**SAOUHSC_00122 (Capsular polysaccharide biosynthesis protein Cap5I, putative), Staphylococcus aureus**

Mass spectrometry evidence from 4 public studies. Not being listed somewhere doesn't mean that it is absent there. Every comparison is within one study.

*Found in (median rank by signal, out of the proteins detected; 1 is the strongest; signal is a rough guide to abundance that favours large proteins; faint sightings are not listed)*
cultured cells [no. 950 of 1600 (3 studies, 370 to 950)]

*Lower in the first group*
monensin-resistant mutant 1 vs susceptible parent strain [Staphylococcus aureus USA300 JE2 strains grown in Mueller-Hinton broth]: 1.8× (n=2)
monensin-resistant mutant 2 vs susceptible parent strain [Staphylococcus aureus USA300 JE2 strains grown in Mueller-Hinton broth]: 3.6× (n=2)
monensin-resistant mutant 3 vs susceptible parent strain [Staphylococcus aureus USA300 JE2 strains grown in Mueller-Hinton broth]: 3.6× (n=2)
monensin-resistant mutant 4 vs susceptible parent strain [Staphylococcus aureus USA300 JE2 strains grown in Mueller-Hinton broth]: 2.2× (n=2)